SAUSA300_1792 (YhaN AAA domain-containing protein), Staphylococcus aureus

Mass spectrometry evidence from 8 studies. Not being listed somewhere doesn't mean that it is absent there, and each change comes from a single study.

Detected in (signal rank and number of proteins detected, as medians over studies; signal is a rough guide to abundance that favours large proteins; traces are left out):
- cultured cells	no. 320 of 1400 (7 studies, 230 to 670)

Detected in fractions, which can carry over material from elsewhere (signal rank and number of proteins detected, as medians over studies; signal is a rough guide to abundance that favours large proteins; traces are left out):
- cultured cells, cell surface	no. 150 of 560 (1 study)

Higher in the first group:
- growth on bovine serum vs growth on BHI, in Staphylococcus aureus JE2 (MRSA) cultures grown on agar: 1.9x (n=5)
- growth in milk vs growth on BHI, in Staphylococcus aureus JE2 (MRSA) cultures grown on agar: 2x (n=5)